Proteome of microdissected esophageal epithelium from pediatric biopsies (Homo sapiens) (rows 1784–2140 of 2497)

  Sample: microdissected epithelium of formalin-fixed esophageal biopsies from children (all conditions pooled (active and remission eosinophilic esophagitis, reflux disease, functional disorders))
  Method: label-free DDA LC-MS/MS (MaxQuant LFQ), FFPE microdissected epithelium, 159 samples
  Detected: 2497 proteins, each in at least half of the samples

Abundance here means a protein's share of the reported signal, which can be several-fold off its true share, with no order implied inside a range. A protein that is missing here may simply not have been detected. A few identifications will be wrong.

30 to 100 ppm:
Gene name	Protein name
ABCF3	ATP-binding cassette sub-family F member 3
ABHD11	sn-1-specific diacylglycerol lipase ABHD11
ACACA	Acetyl-CoA carboxylase 1
ADD3	Gamma-adducin
ADIRF	Adipogenesis regulatory factor
ADSL	Adenylosuccinate lyase
AGFG1	Arf-GAP domain and FG repeat-containing protein 1
AGPS	Alkyldihydroxyacetonephosphate synthase, peroxisomal
AIP	AH receptor-interacting protein
AK4	Adenylate kinase 4, mitochondrial
ANP32E	Acidic leucine-rich nuclear phosphoprotein 32 family member E
AP2B1	AP-2 complex subunit beta
ARGLU1	Arginine and glutamate-rich protein 1
ASPH	Aspartyl/asparaginyl beta-hydroxylase
ATP2B4	Plasma membrane calcium-transporting ATPase 4
ATP6V0A1	V-type proton ATPase 116 kDa subunit a 1
ATP6V1D	V-type proton ATPase subunit D
ATP6V1G1	V-type proton ATPase subunit G 1
AUP1	Lipid droplet-regulating VLDL assembly factor AUP1
BAX	Apoptosis regulator BAX
BCAS2	Pre-mRNA-splicing factor SPF27
CAD	Multifunctional protein CAD
CAPN5	Calpain-5
CARS1	Cysteine--tRNA ligase, cytoplasmic
CBFB	Core-binding factor subunit beta
CCDC124	Coiled-coil domain-containing protein 124
CDCP1	CUB domain-containing protein 1
CDIPT	CDP-diacylglycerol--inositol 3-phosphatidyltransferase
CDK1	Cyclin-dependent kinase 1
CFB	Complement factor B
CFH	Complement factor H
CGN	Cingulin
CHMP3	Charged multivesicular body protein 3
CIAPIN1	Anamorsin
CLASP2	CLIP-associating protein 2
CLPTM1	Putative lipid scramblase CLPTM1
CMAS	N-acylneuraminate cytidylyltransferase
CNOT1	CCR4-NOT transcription complex subunit 1
CNPY2	Canopy FGF signaling regulator 2
COL14A1	Collagen alpha-1(XIV) chain
COL17A1	Collagen alpha-1(XVII) chain
COL6A5	Collagen alpha-5(VI) chain
COMMD2	COMM domain-containing protein 2
COPS5	COP9 signalosome complex subunit 5
COPS6	COP9 signalosome complex subunit 6
CPOX	Oxygen-dependent coproporphyrinogen-III oxidase, mitochondrial
CPSF7	Cleavage and polyadenylation specificity factor subunit 7
CPT1A	Carnitine O-palmitoyltransferase 1, liver isoform
CRK	Adapter molecule crk
CSRP2	Cysteine and glycine-rich protein 2
CST3	Cystatin-C
CTBP2	C-terminal-binding protein 2
CTNNBIP1	Beta-catenin-interacting protein 1
CTSG	Cathepsin G
CUL2	Cullin-2
CUL4B	Cullin-4B
CUTA	Protein CutA
DCAF7	DDB1- and CUL4-associated factor 7
DDAH2	Putative hydrolase DDAH2
DDX39A	ATP-dependent RNA helicase DDX39A
DDX42	ATP-dependent RNA helicase DDX42
DDX46	Probable ATP-dependent RNA helicase DDX46
DHRS4	Dehydrogenase/reductase SDR family member 4
DNAH9	Dynein axonemal heavy chain 9
DPP7	Dipeptidyl peptidase 2
DPYD	Dihydropyrimidine dehydrogenase [NADP(+)]
DSG2	Desmoglein-2
DUSP23	Dual specificity protein phosphatase 23
DYNC1LI1	Cytoplasmic dynein 1 light intermediate chain 1
ECPAS	Proteasome adapter and scaffold protein ECM29
EDC4	Enhancer of mRNA-decapping protein 4
EEF1E1	Eukaryotic translation elongation factor 1 epsilon-1
EHHADH	Peroxisomal bifunctional enzyme
EIF2B1	Translation initiation factor eIF2B subunit alpha
EMC1	ER membrane protein complex subunit 1
EMC2	ER membrane protein complex subunit 2
ENOPH1	Enolase-phosphatase E1
EPHA1	Ephrin type-A receptor 1
EPHA2	Ephrin type-A receptor 2
EPS15	Epidermal growth factor receptor substrate 15
ERAP1	Endoplasmic reticulum aminopeptidase 1
ESYT2	Extended synaptotagmin-2
EXOC2	Exocyst complex component 2
EXOC4	Exocyst complex component 4
F13A1	Coagulation factor XIII A chain
FAM25G/FAM25C/FAM25A	Protein FAM25G
FAM3C	Protein FAM3C
FGFBP1	Fibroblast growth factor-binding protein 1
FNTA	Protein farnesyltransferase/geranylgeranyltransferase type-1 subunit alpha
GAR1	H/ACA ribonucleoprotein complex subunit 1
GC	Vitamin D-binding protein
GFM1	Elongation factor G, mitochondrial
GGH	Gamma-glutamyl hydrolase
GID8	Glucose-induced degradation protein 8 homolog
GLRX5	Glutaredoxin-related protein 5, mitochondrial
GMPPB	Mannose-1-phosphate guanylyltransferase catalytic subunit beta
GNAQ	Guanine nucleotide-binding protein G(q) subunit alpha
GOLPH3L	Golgi phosphoprotein 3-like
GPX4	Phospholipid hydroperoxide glutathione peroxidase GPX4
GSTM1	Glutathione S-transferase Mu 1
H1-3	Histone H1.3
HACD3	Very-long-chain (3R)-3-hydroxyacyl-CoA dehydratase 3
HCFC1	Host cell factor 1
HIP1R	Huntingtin-interacting protein 1-related protein
HK2	Hexokinase-2
HMGN1	Non-histone chromosomal protein HMG-14
HPX	Hemopexin
HRG	Histidine-rich glycoprotein
HTATIP2	Protein HTATIP2
IDH3B	Isocitrate dehydrogenase [NAD] subunit beta, mitochondrial
ILK	Scaffold protein ILK
IPO4	Importin-4
ITGA6	Integrin alpha-6
ITGB1	Integrin beta-1
IVD	Isovaleryl-CoA dehydrogenase, mitochondrial
JCHAIN	Immunoglobulin J chain
KCTD12	BTB/POZ domain-containing protein KCTD12
KLC3	Kinesin light chain 3
KPNA3	Importin subunit alpha-4
KYAT3	Kynurenine--oxoglutarate transaminase 3
LGALSL	Galectin-related protein
LPP	Lipoma-preferred partner
LRRC1	Leucine-rich repeat-containing protein 1
LRRFIP2	Leucine-rich repeat flightless-interacting protein 2
LSM1	U6 snRNA-associated Sm-like protein LSm1
LSM14A	Protein LSM14 homolog A
LSM8	U6 snRNA-associated Sm-like protein LSm8
LSS	Lanosterol synthase
MAOB	Amine oxidase [flavin-containing] B
MAP7	Ensconsin
MAPK14	Mitogen-activated protein kinase 14
MARK2	Serine/threonine-protein kinase MARK2
MAVS	Mitochondrial antiviral-signaling protein
MBNL1/MBNL2	Muscleblind-like protein 1
MBOAT7	Membrane-bound acylglycerophosphatidylinositol O-acyltransferase MBOAT7
MCM2	DNA replication licensing factor MCM2
MCM6	DNA replication licensing factor MCM6
ME2	NAD-dependent malic enzyme, mitochondrial
MESD	LRP chaperone MESD
METAP1	Methionine aminopeptidase 1
MIX23	Protein MIX23
MMUT	Methylmalonyl-CoA mutase, mitochondrial
MOV10	Helicase MOV-10
MPI	Mannose-6-phosphate isomerase
MRE11	Double-strand break repair protein MRE11
MRPL13	Large ribosomal subunit protein uL13m
MRPL15	Large ribosomal subunit protein uL15m
MRPL19	Large ribosomal subunit protein bL19m
MRPL37	Large ribosomal subunit protein mL37
MRPL38	Large ribosomal subunit protein mL38
MRPL46	Large ribosomal subunit protein mL46
MRPL50	Large ribosomal subunit protein mL50
MRPS22	Small ribosomal subunit protein mS22
MRPS23	Small ribosomal subunit protein mS23
MRPS34	Small ribosomal subunit protein mS34
MTA2	Metastasis-associated protein MTA2
MTREX	Exosome RNA helicase MTR4
MVD	Diphosphomevalonate decarboxylase
MYBBP1A	Myb-binding protein 1A
MYG1	MYG1 exonuclease
MYO18A	Unconventional myosin-XVIIIa
NAA50	N-alpha-acetyltransferase 50
NAPG	Gamma-soluble NSF attachment protein
NAT10	RNA cytidine acetyltransferase
NDUFA7	NADH dehydrogenase [ubiquinone] 1 alpha subcomplex subunit 7
NDUFB8	NADH dehydrogenase [ubiquinone] 1 beta subcomplex subunit 8, mitochondrial
NDUFS6	NADH dehydrogenase [ubiquinone] iron-sulfur protein 6, mitochondrial
NECTIN2	Nectin-2
NQO1	NAD(P)H dehydrogenase [quinone] 1
NRBP1	Nuclear receptor-binding protein
NUP133	Nuclear pore complex protein Nup133
NUP205	Nuclear pore complex protein Nup205
NUP210	Nuclear pore membrane glycoprotein 210
OGA	Protein O-GlcNAcase
PAK2	Serine/threonine-protein kinase PAK 2
PAK4	Serine/threonine-protein kinase PAK 4
PARP4	Protein mono-ADP-ribosyltransferase PARP4
PBDC1	Protein PBDC1
PC	Pyruvate carboxylase, mitochondrial
PCBD1	Pterin-4-alpha-carbinolamine dehydratase
PCCB	Propionyl-CoA carboxylase beta chain, mitochondrial
PCDH1	Protocadherin-1
PDE12	2',5'-phosphodiesterase 12
PFDN1	Prefoldin subunit 1
PGM5	Phosphoglucomutase-like protein 5
PIP4K2C	Phosphatidylinositol 5-phosphate 4-kinase type-2 gamma
PIR	Pirin
PITX1	Pituitary homeobox 1
PKN2	Serine/threonine-protein kinase N2
PLAA	Phospholipase A-2-activating protein
PLPBP	Pyridoxal phosphate homeostasis protein
PMPCB	Mitochondrial-processing peptidase subunit beta
POLR1C	DNA-directed RNA polymerases I and III subunit RPAC1
POLR2B	DNA-directed RNA polymerase II subunit RPB2
PPCS	Phosphopantothenate--cysteine ligase
PPFIBP2	Liprin-beta-2
PPIH	Peptidyl-prolyl cis-trans isomerase H
PPME1	Protein phosphatase methylesterase 1
PPP2R5A	Serine/threonine-protein phosphatase 2A 56 kDa regulatory subunit alpha isoform
PPP2R5D	Serine/threonine-protein phosphatase 2A 56 kDa regulatory subunit delta isoform
PPP2R5E	Serine/threonine-protein phosphatase 2A 56 kDa regulatory subunit epsilon isoform
PPP3CA	Protein phosphatase 3 catalytic subunit alpha
PPP5C	Serine/threonine-protein phosphatase 5
PRKAR1A	cAMP-dependent protein kinase type I-alpha regulatory subunit
PRKRA	Interferon-inducible double-stranded RNA-dependent protein kinase activator A
PROM2	Prominin-2
PRPF31	U4/U6 small nuclear ribonucleoprotein Prp31
PRPF6	Pre-mRNA-processing factor 6
PRPS2	Ribose-phosphate pyrophosphokinase 2
PRPSAP2	Phosphoribosyl pyrophosphate synthase-associated protein 2
PRSS8	Prostasin
PSMD10	26S proteasome non-ATPase regulatory subunit 10
PTCD3	Small ribosomal subunit protein mS39
PTPRF	Receptor-type tyrosine-protein phosphatase F
PTRHD1	Putative peptidyl-tRNA hydrolase PTRHD1
RAB5A	Ras-related protein Rab-5A
RAD23A	UV excision repair protein RAD23 homolog A
RAP1GDS1	Rap1 GTPase-GDP dissociation stimulator 1
RBM25	RNA-binding protein 25
RETREG3	Reticulophagy regulator 3
RETSAT	All-trans-retinol 13,14-reductase
RHOT2	Mitochondrial Rho GTPase 2
RIGI	Antiviral innate immune response receptor RIG-I
RNPS1	RNA-binding protein with serine-rich domain 1
RPA1	Replication protein A 70 kDa DNA-binding subunit
RPA2	Replication protein A 32 kDa subunit
RRM1	Ribonucleoside-diphosphate reductase large subunit
RRP1	Ribosomal RNA processing protein 1 homolog A
RUFY1	RUN and FYVE domain-containing protein 1
S100A7/S100A7A	Protein S100-A7
SACM1L	Phosphatidylinositol-3-phosphatase SAC1
SAMM50	Sorting and assembly machinery component 50 homolog
SDC4	Syndecan-4
SEPTIN6	Septin-6
SERPINB8	Serpin B8
SERPING1	Plasma protease C1 inhibitor
SF3A2	Splicing factor 3A subunit 2
SF3B4	Splicing factor 3B subunit 4
SF3B5	Splicing factor 3B subunit 5
SF3B6	Splicing factor 3B subunit 6
SKIC8	Superkiller complex protein 8
SLC25A11	Mitochondrial 2-oxoglutarate/malate carrier protein
SLC25A12	Electrogenic aspartate/glutamate antiporter SLC25A12, mitochondrial
SLC35A4	SLC35A4 upstream open reading frame protein
SMARCA4	SWI/SNF-related matrix-associated actin-dependent regulator of chromatin subfamily A member 4
SMARCA5	SWI/SNF-related matrix-associated actin-dependent regulator of chromatin subfamily A member 5
SMARCD2	SWI/SNF-related matrix-associated actin-dependent regulator of chromatin subfamily D member 2
SMARCE1	SWI/SNF-related matrix-associated actin-dependent regulator of chromatin subfamily E member 1
SNRNP40	U5 small nuclear ribonucleoprotein 40 kDa protein
SNX12	Sorting nexin-12
SNX2	Sorting nexin-2
SON	Protein SON
SPTB	Spectrin beta chain, erythrocytic
SQSTM1	Sequestosome-1
SRSF11	Serine/arginine-rich splicing factor 11
SRSF5	Serine/arginine-rich splicing factor 5
SSH3	Protein phosphatase Slingshot homolog 3
ST14	Suppressor of tumorigenicity 14 protein
STK39	STE20/SPS1-related proline-alanine-rich protein kinase
STX4	Syntaxin-4
STXBP3	Syntaxin-binding protein 3
SUCLA2	Succinate--CoA ligase [ADP-forming] subunit beta, mitochondrial
SUMO1/SUMO1P1	Small ubiquitin-related modifier 1
SYAP1	Synapse-associated protein 1
TBL1XR1	F-box-like/WD repeat-containing protein TBL1XR1
THOC3	THO complex subunit 3
THUMPD1	THUMP domain-containing protein 1
TM9SF2	Transmembrane 9 superfamily member 2
TMX3	Protein disulfide-isomerase TMX3
TNPO3	Transportin-3
TOP1	DNA topoisomerase 1
TRA2A	Transformer-2 protein homolog alpha
TRADD	Tumor necrosis factor receptor type 1-associated DEATH domain protein
TRIP6	Thyroid receptor-interacting protein 6
TUBG1/TUBG2	Tubulin gamma-1 chain
TUFT1	Tuftelin
UACA	Uveal autoantigen with coiled-coil domains and ankyrin repeats
UBA2	SUMO-activating enzyme subunit 2
UBE2G1	Ubiquitin-conjugating enzyme E2 G1
UBR4	E3 ubiquitin-protein ligase UBR4
UCHL5	Ubiquitin carboxyl-terminal hydrolase isozyme L5
UFD1	Ubiquitin recognition factor in ER-associated degradation protein 1
UMPS	Uridine 5'-monophosphate synthase
USP10	Ubiquitin carboxyl-terminal hydrolase 10
VPS25	Vacuolar protein-sorting-associated protein 25
VPS4A	Vacuolar protein sorting-associated protein 4A
VTA1	Vacuolar protein sorting-associated protein VTA1 homolog
VTN	Vitronectin
WDR82	WD repeat-containing protein 82

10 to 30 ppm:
Gene name	Protein
AP2S1	AP-2 complex subunit sigma
ATP13A1	Endoplasmic reticulum transmembrane helix translocase
ATP5MJ	ATP synthase F(0) complex subunit j, mitochondrial
ATXN10	Ataxin-10
BICD2	Protein bicaudal D homolog 2
CALD1	Caldesmon
CASK	Peripheral plasma membrane protein CASK
CHMP4A	Charged multivesicular body protein 4a
CKAP5	Cytoskeleton-associated protein 5
CORO7	Coronin-7
COX7C	Cytochrome c oxidase subunit 7C, mitochondrial
CSNK2A2	Casein kinase II subunit alpha'
DARS2	Aspartate--tRNA ligase, mitochondrial
DNAJB11	DnaJ homolog subfamily B member 11
DNAJC5	DnaJ homolog subfamily C member 5
DPYSL3	Dihydropyrimidinase-related protein 3
ERGIC1	Endoplasmic reticulum-Golgi intermediate compartment protein 1
EXOC3	Exocyst complex component 3
FAM3D	Protein FAM3D
GALNT7	N-acetylgalactosaminyltransferase 7
GAPVD1	GTPase-activating protein and VPS9 domain-containing protein 1
GOSR1	Golgi SNAP receptor complex member 1
GSTM3	Glutathione S-transferase Mu 3
GSTT1	Glutathione S-transferase theta-1
H6PD	GDH/6PGL endoplasmic bifunctional protein
ITPR3	Inositol 1,4,5-trisphosphate-gated calcium channel ITPR3
LSM4	U6 snRNA-associated Sm-like protein LSm4
MAP2K1	Dual specificity mitogen-activated protein kinase kinase 1
MAP7D1	MAP7 domain-containing protein 1
MAPKAPK3	MAP kinase-activated protein kinase 3
MCTS1/MCTS2	Malignant T-cell-amplified sequence 1
MEMO1	Protein MEMO1
MRPL49	Large ribosomal subunit protein mL49
MRPS27	Small ribosomal subunit protein mS27
NAE1	NEDD8-activating enzyme E1 regulatory subunit
NCK1	SH2/SH3 adapter protein NCK1
NHSL3	NHS-like protein 3
NOP2	28S rRNA (cytosine(4447)-C(5))-methyltransferase
NUP43	Nucleoporin Nup43
NUP98	Nuclear pore complex protein Nup98-Nup96
OPLAH	5-oxoprolinase
PALMD	Palmdelphin
PES1	Pescadillo homolog
PFDN5	Prefoldin subunit 5
POLDIP3	Polymerase delta-interacting protein 3
PROS1	Vitamin K-dependent protein S
PTPN6	Tyrosine-protein phosphatase non-receptor type 6
RDH11	Retinol dehydrogenase 11
RMDN1	Regulator of microtubule dynamics protein 1
RNF213	E3 ubiquitin-protein ligase RNF213
RP2	Protein XRP2
SART3	Spliceosome associated factor 3, U4/U6 recycling protein
SCO1	Protein SCO1 homolog, mitochondrial
SNX4	Sorting nexin-4
SORBS2	Sorbin and SH3 domain-containing protein 2
SRM	Spermidine synthase
SRRM1	Serine/arginine repetitive matrix protein 1
SUN1	SUN domain-containing protein 1
SWAP70	Switch-associated protein 70
TCERG1	Transcription elongation regulator 1
TCOF1	Treacle protein
TIMM8B	Mitochondrial import inner membrane translocase subunit Tim8 B
TJP3	Tight junction protein ZO-3
TTC22	Tetratricopeptide repeat protein 22
TXNDC12	Thioredoxin domain-containing protein 12
UBL3	Ubiquitin-like protein 3
YTHDF2	YTH domain-containing family protein 2
ZMPSTE24	CAAX prenyl protease 1 homolog